# Bacteroides thetaiotaomicron BT_3770 – Transcriptional regulator [Q8A196]

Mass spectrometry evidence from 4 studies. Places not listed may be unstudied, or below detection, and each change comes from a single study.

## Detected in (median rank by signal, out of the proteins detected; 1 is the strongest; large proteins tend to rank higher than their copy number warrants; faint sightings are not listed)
* cultured cells; #1100 of 2000 (3 studies, 1100 to 1400)
* cultured cells (Bacteroides thetaiotaomicron with Agathobacter rectalis); #1300 of 2000 (1 study)

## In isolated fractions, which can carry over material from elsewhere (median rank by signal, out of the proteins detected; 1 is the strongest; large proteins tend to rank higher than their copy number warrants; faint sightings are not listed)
* cultured cells, membranes; #860 of 3200 (1 study)